## SNX8 – Sorting nexin 8, Sus scrofa

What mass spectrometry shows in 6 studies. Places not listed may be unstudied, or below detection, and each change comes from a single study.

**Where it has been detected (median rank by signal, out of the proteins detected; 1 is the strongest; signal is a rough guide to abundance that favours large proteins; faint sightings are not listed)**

  kidney  #970 of 3300 (1 study)
  lung  #3200 of 6100 (1 study)
  endometrium  #3400 of 5100 (1 study)
  anterior pituitary cells  #4000 of 6400 (1 study)
  pancreatic ductal organoids  #5200 of 8300 (1 study)

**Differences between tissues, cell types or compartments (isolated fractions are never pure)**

  gastrointestinal mucus of adult pig | jejunum vs proximal colon | 1.5× lower (n=3)